## Phospholipid species in human neuroblastoma CHLA-122 cells

CHLA-122 is a human neuroblastoma cell line from the childhood cancer cell line collections. The study is about whether reduced contact between the endoplasmic reticulum and mitochondria, membranes that cooperate in phospholipid synthesis, promotes multidrug resistance in neuroblastoma. Lipids from cells grown in IMDM with 10% fetal bovine serum were extracted by Bligh-Dyer and measured by reversed-phase LC-QTOF in negative ion mode.

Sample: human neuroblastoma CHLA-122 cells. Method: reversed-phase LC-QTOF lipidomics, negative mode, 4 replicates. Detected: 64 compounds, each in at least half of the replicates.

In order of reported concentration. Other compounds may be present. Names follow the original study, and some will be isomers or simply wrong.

| rank | compound |
| --- | --- |
| 1 | PC 34:1 |
| 2 | PC 36:1 |
| 3 | PC 36:2 |
| 4 | PC 32:1 |
| 5 | PC 32:0 |
| 6 | PC 34:2 |
| 7 | PE 38:4 |
| 8 | PE 36:2 |
| 9 | PC 34:0 |
| 10 | PE 38:3 |
| 11 | PC 36:4 |
| 12 | PC 38:4 |
| 13 | PC 38:5 |
| 14 | PE 34:1 |
| 15 | PC 38:6 |
| 16 | PC 36:3 |
| 17 | PC 40:7 |
| 18 | PC 30:1 |
| 19 | PC 38:3 |
| 20 | PE 32:0 |
| 21 | PE 40:4 |
| 22 | PE 40:5 |
| 23 | PE 40:6 |
| 24 | PC 38:2 |
| 25 | PE 40:7 |
| 26 | PC 38:1 |
| 27 | PI 38:4 |
| 28 | PC 40:4 |
| 29 | PE 38:2 |
| 30 | PI 38:3 |
| 31 | PE 38:6 |
| 32 | PE 36:4 |
| 33 | LPC 16:0 |
| 34 | PE 36:3 |
| 35 | PE 36:1 |
| 36 | PI 38:5 |
| 37 | PE 34:2 |
| 38 | PE 34:0 |
| 39 | LPC 18:1 |
| 40 | LPE 18:0 |
| 41 | PE 38:5 |
| 42 | PE 32:1 |
| 43 | LPE O-18:1 |
| 44 | PI 36:4 |
| 45 | PC 42:4 |
| 46 | PI 38:2 |
| 47 | PE 38:1 |
| 48 | PI 40:5 |
| 49 | LPE 20:0 |
| 50 | PI 36:3 |
| 51 | LPE O-18:2 |
| 52 | PI 34:1 |
| 53 | LPE 18:1 |
| 54 | PI 38:6 |
| 55 | PI 40:4 |
| 56 | LPE O-20:1 |
| 57 | PI 36:2 |
| 58 | PI 40:7 |
| 59 | LPE 16:0 |
| 60 | LPE 20:1 |
| 61 | PI 34:2 |
| 62 | PI 36:5 |
| 63 | LPI 18:0 |
| 64 | PI 34:3 |

Monounsaturated and diunsaturated phosphatidylcholines, led by PC 34:1, PC 36:1 and PC 36:2, dominate the top of the list. PE 38:4 is the leading PE species and PI 38:4 the leading PI, consistent with arachidonate-rich ethanolamine and inositol lipids in mammalian cells.